**Homo sapiens ZFHX2, Zinc finger homeobox protein 2**

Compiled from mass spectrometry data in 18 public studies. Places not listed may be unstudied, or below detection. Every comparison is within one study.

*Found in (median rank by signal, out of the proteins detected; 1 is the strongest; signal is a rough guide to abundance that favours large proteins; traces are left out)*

  NCI-H292 cells; rank 3000 of 6000 (1 study)
  Huh7 cells; rank 4100 of 7400 (1 study)
  skeletal muscle; rank 3500 of 5100 (1 study)
  MAST109 cells; rank 4600 of 8700 (1 study)
  SH-SY5Y cells; rank 4700 of 9000 (2 studies, 4100 to 5200)
  D283 Med cells; rank 5100 of 9600 (1 study)
  Mast97 cells; rank 5000 of 8700 (1 study)
  induced pluripotent stem cells; rank 5200 of 8800 (2 studies, 3600 to 6700)
  KCNR cells; rank 5400 of 8700 (1 study)
  HEK293 cells; rank 5800 of 8700 (1 study)
  embryoid bodies; rank 6700 of 9500 (1 study)

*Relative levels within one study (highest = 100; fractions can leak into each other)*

  NALM-16 cells 100, COG-LL-356h cells 75, MOLT-13 cells 69, COG-LL-332h cells 64, down to COG-LL-319h cells 17

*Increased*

  14 days of differentiation (PBS) vs undifferentiated [human neural stem cells differentiated in culture for 14 days vs human neural stem cells in culture]: 2.4x (n=3)

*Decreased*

  embryoid body differentiation vs undifferentiated stem cells [embryoid bodies differentiated from human H9 embryonic stem cells vs human H9 embryonic stem cells]: 1.3x (n=3)
  day 1 vs day 0 of neuronal differentiation [H9 human embryonic stem cells differentiating into induced neurons by NGN2 induction]: 1.8x (n=2)
  day 2 vs day 0 of neuronal differentiation [H9 human embryonic stem cells differentiating into induced neurons by NGN2 induction]: 2.3x (n=2)
  day 4 vs day 0 of neuronal differentiation [H9 human embryonic stem cells differentiating into induced neurons by NGN2 induction]: 3x (n=2)
  day 6 vs day 0 of neuronal differentiation [H9 human embryonic stem cells differentiating into induced neurons by NGN2 induction]: 2.9x (n=2); this study has 3 more such comparisons
  day 7 of neuronal induction vs undifferentiated iPSCs [human iPSC-derived cells carrying doxycycline-inducible NGN2, cultured feeder-free]: 2.2x (n=3)
  day 14 of neuronal induction vs undifferentiated iPSCs [human iPSC-derived cells carrying doxycycline-inducible NGN2, cultured feeder-free]: 3x (n=3)
  day 17 of differentiation vs day 0 [human induced pluripotent stem cells differentiated into keratinocytes in culture]: quantified only in Day 0 (n=5)
  day 3 of neuronal differentiation vs undifferentiated iPSCs [human KOLF2.1J iPSCs differentiated into neurons in culture]: 5.7x (n=5)
  day 7 of neuronal differentiation vs undifferentiated iPSCs [human KOLF2.1J iPSCs differentiated into neurons in culture]: 1.9x (n=5)

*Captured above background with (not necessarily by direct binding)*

  anti-FLAG (FLAG-TCF7L1) pull-down vs IgG control [chromatin immunoprecipitates from doxycycline-induced human H9-TCF7L1 embryonic stem cells]: quantified only in FLAG-TCF7L1 (n=3)

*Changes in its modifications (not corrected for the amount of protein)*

  T946 phosphorylation (Q9C0A1): 4 days vs 0 min of differentiation [human pluripotent stem cells differentiating into cerebral organoids]: 1.5x lower (n=4)
  T946 phosphorylation (Q9C0A1): 8 days vs 0 min of differentiation [human pluripotent stem cells differentiating into cerebral organoids]: 1.6x lower (n=4)